# Danio rerio cyb5a (Cytochrome b5) [A8WGS0]

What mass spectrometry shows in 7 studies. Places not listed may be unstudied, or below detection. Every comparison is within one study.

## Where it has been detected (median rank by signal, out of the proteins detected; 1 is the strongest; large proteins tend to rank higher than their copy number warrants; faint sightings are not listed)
liver	no. 310 of 3000 (2 studies, 160 to 460)
endothelial cells	no. 300 of 2000 (1 study)
larval trunk	no. 1100 of 5700 (1 study)
embryo	no. 880 of 3800 (1 study)
ventricle	no. 1200 of 5000 (1 study)
atrium	no. 1700 of 5300 (1 study)
PAC2 cells	no. 2000 of 6400 (1 study)

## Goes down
day 28 (late stationary phase) vs day 4 (early exponential phase), in zebrafish PAC2 embryonic cell line cultured cells: 1.7× (n=3)